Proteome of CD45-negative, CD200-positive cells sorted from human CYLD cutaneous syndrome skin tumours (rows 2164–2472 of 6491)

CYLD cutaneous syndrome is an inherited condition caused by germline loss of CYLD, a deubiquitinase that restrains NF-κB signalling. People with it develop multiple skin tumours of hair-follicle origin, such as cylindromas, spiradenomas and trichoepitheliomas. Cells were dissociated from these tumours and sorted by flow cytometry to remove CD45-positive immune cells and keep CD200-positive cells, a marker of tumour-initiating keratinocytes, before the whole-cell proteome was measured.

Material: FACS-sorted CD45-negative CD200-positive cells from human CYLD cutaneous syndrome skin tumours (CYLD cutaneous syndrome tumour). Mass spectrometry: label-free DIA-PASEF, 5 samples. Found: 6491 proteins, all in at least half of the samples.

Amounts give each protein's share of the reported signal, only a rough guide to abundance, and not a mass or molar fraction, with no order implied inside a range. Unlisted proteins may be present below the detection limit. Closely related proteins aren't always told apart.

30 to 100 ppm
gene name,description
ABCB8,Mitochondrial potassium channel ATP-binding subunit
ACTR1A,Alpha-centractin
ADAM10,Disintegrin and metalloproteinase domain-containing protein 10
AGK,"Acylglycerol kinase, mitochondrial"
AGO2,Protein argonaute-2
AGO4/AGO1,Protein argonaute-4
AHDC1,Transcription factor Gibbin
AIMP1,Aminoacyl tRNA synthase complex-interacting multifunctional protein 1
AKAP8L,A-kinase anchor protein 8-like
ALG13,UDP-N-acetylglucosamine transferase subunit ALG13
AMDHD2,N-acetylglucosamine-6-phosphate deacetylase
AMPD2,AMP deaminase 2
AP2A2,AP-2 complex subunit alpha-2
AP3M2/AP3M1,AP-3 complex subunit mu-2
AQP1,Aquaporin-1
ARFGAP2,ADP-ribosylation factor GTPase-activating protein 2
ARHGDIB,Rho GDP-dissociation inhibitor 2
ARID1B,AT-rich interactive domain-containing protein 1B
ARMCX2,Armadillo repeat-containing X-linked protein 2
ARSD,Arylsulfatase D
ATP6V1E1,V-type proton ATPase subunit E 1
ATP6V1G1,V-type proton ATPase subunit G 1
BCL7A,B-cell CLL/lymphoma 7 protein family member A
BCL7C,B-cell CLL/lymphoma 7 protein family member C
BCS1L,Mitochondrial chaperone BCS1
BRD3,Bromodomain-containing protein 3
BROX,BRO1 domain-containing protein BROX
BTF3L4,Transcription factor BTF3 homolog 4
BZW1,eIF5-mimic protein 2
CACYBP,Calcyclin-binding protein
CARS2,"Probable cysteine--tRNA ligase, mitochondrial"
CDK11B/CDK11A,Cyclin-dependent kinase 11B
CDKN2AIP,CDKN2A-interacting protein
CENPA,Histone H3-like centromeric protein A
CHKB,Choline/ethanolamine kinase
CLIC2,Chloride intracellular channel protein 2
CLP1,Polyribonucleotide 5'-hydroxyl-kinase Clp1
CLPP,"ATP-dependent Clp protease proteolytic subunit, mitochondrial"
CNN3,Calponin-3
COL4A2,Collagen alpha-2(IV) chain
COL6A1,Collagen alpha-1(VI) chain
COPG2,Coatomer subunit gamma-2
COPS6,COP9 signalosome complex subunit 6
COPS8,COP9 signalosome complex subunit 8
COQ5,"2-methoxy-6-polyprenyl-1,4-benzoquinol methylase, mitochondrial"
COX7B,"Cytochrome c oxidase subunit 7B, mitochondrial"
CPS1,"Carbamoyl-phosphate synthase [ammonia], mitochondrial"
CPSF2,Cleavage and polyadenylation specificity factor subunit 2
CRABP1,Cellular retinoic acid-binding protein 1
CSNK2A2,Casein kinase II subunit alpha'
CSPG4,Chondroitin sulfate proteoglycan 4
CUL1,Cullin-1
CUTC,Copper homeostasis protein cutC homolog
CYB5A,Cytochrome b5
D2HGDH,"D-2-hydroxyglutarate dehydrogenase, mitochondrial"
DAP3,Small ribosomal subunit protein mS29
DBR1,Lariat debranching enzyme
DCAF7,DDB1- and CUL4-associated factor 7
DDX20,Probable ATP-dependent RNA helicase DDX20
DDX54,ATP-dependent RNA helicase DDX54
DFFA,DNA fragmentation factor subunit alpha
DHRS7B,Dehydrogenase/reductase SDR family member 7B
DIS3,Exosome complex exonuclease RRP44
DNAAF5,Dynein axonemal assembly factor 5
DNAJA1,DnaJ homolog subfamily A member 1
DNAJB11,DnaJ homolog subfamily B member 11
DNM2,Dynamin-2
DNTTIP1,Deoxynucleotidyltransferase terminal-interacting protein 1
EHD2,EH domain-containing protein 2
EIF2A,Eukaryotic translation initiation factor 2A
EIF2B2,Translation initiation factor eIF2B subunit beta
EIF2B4,Translation initiation factor eIF2B subunit delta
EIF2S2,Eukaryotic translation initiation factor 2 subunit 2
EIPR1,EARP and GARP complex-interacting protein 1
EMC8,ER membrane protein complex subunit 8
ENOPH1,Enolase-phosphatase E1
EPS8L2,Epidermal growth factor receptor kinase substrate 8-like protein 2
ERG28,Ergosterol biosynthetic protein 28 homolog
ERO1A,ERO1-like protein alpha
EXOSC2,Exosome complex component RRP4
EXOSC8,Exosome complex component RRP43
FDPS,Farnesyl pyrophosphate synthase
FKBP5,Peptidyl-prolyl cis-trans isomerase FKBP5
FKBP8,Peptidyl-prolyl cis-trans isomerase FKBP8
FTO,Alpha-ketoglutarate-dependent dioxygenase FTO
FXN,"Frataxin, mitochondrial"
G3BP2,Ras GTPase-activating protein-binding protein 2
GABPA,GA-binding protein alpha chain
GALT,Galactose-1-phosphate uridylyltransferase
GATM,"Glycine amidinotransferase, mitochondrial"
GMDS,"GDP-mannose 4,6 dehydratase"
GMFB,Glia maturation factor beta
GMPR2,GMP reductase 2
GNA11,Guanine nucleotide-binding protein subunit alpha-11
GNAI3,Guanine nucleotide-binding protein G(i) subunit alpha-3
GPR89A/GPR89B,Golgi pH regulator A
GPX7,Glutathione peroxidase 7
GPX8,Probable glutathione peroxidase 8
GSPT2,Eukaryotic peptide chain release factor GTP-binding subunit ERF3B
GSTZ1,Maleylacetoacetate isomerase
GUK1,Guanylate kinase
HARS2,"Histidine--tRNA ligase, mitochondrial"
HAT1,Histone acetyltransferase type B catalytic subunit
HAX1,HCLS1-associated protein X-1
HDAC6,Protein deacetylase HDAC6
HDDC2,5'-deoxynucleotidase HDDC2
HEBP2,Heme-binding protein 2
HMGN2,Non-histone chromosomal protein HMG-17
HSDL1,Inactive hydroxysteroid dehydrogenase-like protein 1
IPO7,Importin-7
IPO9,Importin-9
IRF9,Interferon regulatory factor 9
IWS1,Protein IWS1 homolog
KCTD12,BTB/POZ domain-containing protein KCTD12
KDM3B,Lysine-specific demethylase 3B
KPNA2,Importin subunit alpha-1
KPNA4,Importin subunit alpha-3
L2HGDH,"L-2-hydroxyglutarate dehydrogenase, mitochondrial"
LAMB3,Laminin subunit beta-3
LAMTOR2,Ragulator complex protein LAMTOR2
LETMD1,LETM1 domain-containing protein 1
LRBA,Lipopolysaccharide-responsive and beige-like anchor protein
LRRC40,Leucine-rich repeat-containing protein 40
LZTS1,Leucine zipper putative tumor suppressor 1
MAP2K2,Dual specificity mitogen-activated protein kinase kinase 2
MATN2,Matrilin-2
MBLAC2,Acyl-coenzyme A thioesterase MBLAC2
MCAT,"Malonyl-CoA-acyl carrier protein transacylase, mitochondrial"
MCEE,"Methylmalonyl-CoA epimerase, mitochondrial"
MCM2,DNA replication licensing factor MCM2
MDP1,Magnesium-dependent phosphatase 1
MICAL3,[F-actin]-monooxygenase MICAL3
MIPEP,Mitochondrial intermediate peptidase
MMP14,Matrix metalloproteinase-14
MPC1,Mitochondrial pyruvate carrier 1
MPRIP,Myosin phosphatase Rho-interacting protein
MRPL13,Large ribosomal subunit protein uL13m
MRPL16,Large ribosomal subunit protein uL16m
MRPL18,Large ribosomal subunit protein uL18m
MRPL19,Large ribosomal subunit protein bL19m
MRPL3,Large ribosomal subunit protein uL3m
MRPL46,Large ribosomal subunit protein mL46
MRPS11,Small ribosomal subunit protein uS11m
MRPS16,Small ribosomal subunit protein bS16m
MRPS18B,Small ribosomal subunit protein mS40
MRPS31,Small ribosomal subunit protein mS31
MRPS33,Small ribosomal subunit protein mS33
MSH6,DNA mismatch repair protein Msh6
MSRA,Mitochondrial peptide methionine sulfoxide reductase
MT-ND1,NADH-ubiquinone oxidoreductase chain 1
MT-ND4,NADH-ubiquinone oxidoreductase chain 4
MTHFS,5-formyltetrahydrofolate cyclo-ligase
MTX1,Metaxin-1
MYADM,Myeloid-associated differentiation marker
MYO3B,Myosin-IIIb
MYOF,Myoferlin
NAA15,"N-alpha-acetyltransferase 15, NatA auxiliary subunit"
NAA50,N-alpha-acetyltransferase 50
NANS,N-acetylneuraminate-9-phosphate synthase
NCBP2,Nuclear cap-binding protein subunit 2
NDC1,Nucleoporin NDC1
NDRG3,Protein NDRG3
NDUFA5,NADH dehydrogenase [ubiquinone] 1 alpha subcomplex subunit 5
NDUFB3,NADH dehydrogenase [ubiquinone] 1 beta subcomplex subunit 3
NECAP2,Adaptin ear-binding coat-associated protein 2
NELFCD,Negative elongation factor C/D
NHP2,H/ACA ribonucleoprotein complex subunit 2
NIBAN1,Protein Niban 1
NMNAT1,Nicotinamide/nicotinic acid mononucleotide adenylyltransferase 1
NMT2,Glycylpeptide N-tetradecanoyltransferase 2
NOB1,RNA-binding protein NOB1
NOL9,Polynucleotide 5'-hydroxyl-kinase NOL9
NOP16,Nucleolar protein 16
NOP9,Nucleolar protein 9
NSF,Vesicle-fusing ATPase
NUBP2,Cytosolic Fe-S cluster assembly factor NUBP2
NUDCD2,NudC domain-containing protein 2
NUDT16L1,Tudor-interacting repair regulator protein
NUDT3,Diphosphoinositol polyphosphate phosphohydrolase 1
NUP58,Nucleoporin p58/p45
OGA,Protein O-GlcNAcase
OGFR,Opioid growth factor receptor
OPLAH,5-oxoprolinase
OSBP,Oxysterol-binding protein 1
OSGEP,tRNA N6-adenosine threonylcarbamoyltransferase
PABPC4,Polyadenylate-binding protein 4
PARL,"Presenilin-associated rhomboid-like protein, mitochondrial"
PCYT1A,Choline-phosphate cytidylyltransferase A
PDAP1,28 kDa heat- and acid-stable phosphoprotein
PDCD10,Programmed cell death protein 10
PDK1,"[Pyruvate dehydrogenase (acetyl-transferring)] kinase isozyme 1, mitochondrial"
PES1,Pescadillo homolog
PGM3,Phosphoacetylglucosamine mutase
PLEKHA5,Pleckstrin homology domain-containing family A member 5
POTEF/POTEI,POTE ankyrin domain family member F
PPCS,Phosphopantothenate--cysteine ligase
PPIC,Peptidyl-prolyl cis-trans isomerase C
PPIE,Peptidyl-prolyl cis-trans isomerase E
PPIL3,Peptidyl-prolyl cis-trans isomerase-like 3
PPP1R8,Nuclear inhibitor of protein phosphatase 1
PPP2R2A,Serine/threonine-protein phosphatase 2A 55 kDa regulatory subunit B alpha isoform
PPP3CB/PPP3CC/PPP3CA,Serine/threonine-protein phosphatase 2B catalytic subunit beta isoform
PPP6C,Serine/threonine-protein phosphatase 6 catalytic subunit
PRCC,Proline-rich protein PRCC
PREP,Prolyl endopeptidase
PRPF39,Pre-mRNA-processing factor 39
PSMD9,26S proteasome non-ATPase regulatory subunit 9
PTGES,Prostaglandin E synthase
PTPMT1,Phosphatidylglycerophosphatase and protein-tyrosine phosphatase 1
PTPN23,Tyrosine-protein phosphatase non-receptor type 23
PTPRM,Receptor-type tyrosine-protein phosphatase mu
PUM2,Pumilio homolog 2
PYCARD,Apoptosis-associated speck-like protein containing a CARD
PYROXD2,Pyridine nucleotide-disulfide oxidoreductase domain-containing protein 2
RAB25,Ras-related protein Rab-25
RAB34,Ras-related protein Rab-34
RANBP3,Ran-binding protein 3
RANBP6,Ran-binding protein 6
RAVER1,Ribonucleoprotein PTB-binding 1
RBM26,RNA-binding protein 26
RCN2,Reticulocalbin-2
RCOR3,REST corepressor 3
RELA,Transcription factor p65
RHBDF1,Inactive rhomboid protein 1
RIDA,2-iminobutanoate/2-iminopropanoate deaminase
RRP1,Ribosomal RNA processing protein 1 homolog A
RRP9,U3 small nucleolar RNA-interacting protein 2
RSF1,Remodeling and spacing factor 1
RSU1,Ras suppressor protein 1
RTN3,Reticulon-3
RTRAF,"RNA transcription, translation and transport factor protein"
RUFY1,RUN and FYVE domain-containing protein 1
SARM1,NAD(+) hydrolase SARM1
SART1,U4/U6.U5 tri-snRNP-associated protein 1
SCAF4,SR-related and CTD-associated factor 4
SCAMP2,Secretory carrier-associated membrane protein 2
SCD5,Stearoyl-CoA desaturase 5
SEC11C,Signal peptidase complex catalytic subunit SEC11C
SEH1L,Nucleoporin SEH1
SF3B4,Splicing factor 3B subunit 4
SFXN2,Sideroflexin-2
SHMT1,"Serine hydroxymethyltransferase, cytosolic"
SKIC2,Superkiller complex protein 2
SKIC3,Superkiller complex protein 3
SLC25A21,Mitochondrial 2-oxodicarboxylate carrier
SLC35A4,SLC35A4 upstream open reading frame protein
SLC41A3,Solute carrier family 41 member 3
SMC4,Structural maintenance of chromosomes protein 4
SMPD4,Sphingomyelin phosphodiesterase 4
SNAP23,Synaptosomal-associated protein 23
SORBS3,Vinexin
SOX10,Transcription factor SOX-10
SRC,Proto-oncogene tyrosine-protein kinase Src
SRP68,Signal recognition particle subunit SRP68
STAT6,Signal transducer and activator of transcription 6
STEEP1,STING ER exit protein
STK26/STK24,Serine/threonine-protein kinase 26
STXBP3,Syntaxin-binding protein 3
SUPT5H,Transcription elongation factor SPT5
SUPT6H,Transcription elongation factor SPT6
SURF1,Surfeit locus protein 1
SYNGR2,Synaptogyrin-2
SYNJ2BP,Synaptojanin-2-binding protein
TAPT1,Transmembrane anterior posterior transformation protein 1 homolog
TBC1D9B,TBC1 domain family member 9B
TBCA,Tubulin-specific chaperone A
TEAD1,Transcriptional enhancer factor TEF-1
TEX264,Testis-expressed protein 264
TFIP11,Tuftelin-interacting protein 11
TGFB1I1,Transforming growth factor beta-1-induced transcript 1 protein
THAP11,THAP domain-containing protein 11
THNSL1,Threonine synthase-like 1
THOP1,Thimet oligopeptidase
TIFA,TRAF-interacting protein with FHA domain-containing protein A
TIPRL,TIP41-like protein
TMX2,Thioredoxin-related transmembrane protein 2
TNFAIP2,Tumor necrosis factor alpha-induced protein 2
TNKS1BP1,182 kDa tankyrase-1-binding protein
TNS1,Tensin-1
TOMM40L,Mitochondrial import receptor subunit TOM40B
TOPORS,E3 ubiquitin-protein ligase Topors
TRAPPC1,Trafficking protein particle complex subunit 1
TRIM56,E3 ubiquitin-protein ligase TRIM56
TRRAP,Transformation/transcription domain-associated protein
TSSC4,U5 small nuclear ribonucleoprotein TSSC4
TUBGCP2,Gamma-tubulin complex component 2
TXNRD1,"Thioredoxin reductase 1, cytoplasmic"
UAP1L1,UDP-N-acetylhexosamine pyrophosphorylase-like protein 1
UBAP2L,Ubiquitin-associated protein 2-like
UBXN6,UBX domain-containing protein 6
UMPS,Uridine 5'-monophosphate synthase
UNC119B,Protein unc-119 homolog B
UNG,Uracil-DNA glycosylase
USP10,Ubiquitin carboxyl-terminal hydrolase 10
UTP20,Small subunit processome component 20 homolog
VPS36,Vacuolar protein-sorting-associated protein 36
WBP2,WW domain-binding protein 2
WDR12,Ribosome biogenesis protein WDR12
WDR37,WD repeat-containing protein 37
WDR59,GATOR2 complex protein WDR59
WDR81,WD repeat-containing protein 81
WTAP,Pre-mRNA-splicing regulator WTAP
XPNPEP1,Xaa-Pro aminopeptidase 1
YTHDF2,YTH domain-containing family protein 2
YWHAH,14-3-3 protein eta
YY2/YY1,Transcription factor YY2
ZFX,Zinc finger X-chromosomal protein
ZMYND11,Zinc finger MYND domain-containing protein 11
ZNF768,Zinc finger protein 768